# Tetraspanin (TSPAN3) in Gallus gallus

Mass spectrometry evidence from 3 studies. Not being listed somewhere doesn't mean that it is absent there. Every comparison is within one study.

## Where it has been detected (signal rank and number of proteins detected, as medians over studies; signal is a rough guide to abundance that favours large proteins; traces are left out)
chondrogenic micromass culture | rank 1300 of 5900 (1 study)
brain | rank 2800 of 6300 (1 study)
midbrain | rank 2900 of 5800 (1 study)

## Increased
chondrogenic micromass cultures from chicken embryonic limb bud chondroprogenitor cells; day 15 vs day 1 of chondrogenic culture: 3× (n=3)
chondrogenic micromass cultures from chicken embryonic limb bud chondroprogenitor cells; day 6 vs day 1 of chondrogenic culture: 2.7× (n=3)